## Zea mays ZEAMMB73_Zm00001d045706 Restorer of fertility2

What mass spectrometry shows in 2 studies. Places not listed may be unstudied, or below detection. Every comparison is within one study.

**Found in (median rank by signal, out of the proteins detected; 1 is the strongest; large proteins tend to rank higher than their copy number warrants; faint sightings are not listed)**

- root (Zea mays with Herbaspirillum seropedicae)  rank 530 of 1000 (1 study)
- callus  rank 640 of 1400 (1 study)

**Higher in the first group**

- callus induced from immature embryo (one month) vs immature embryo, in callus induced in culture from immature zygotic embryos of maize Tuxpeño VS-535 vs immature zygotic embryos of maize Tuxpeño VS-535: quantified only in Callus from immature (n=3)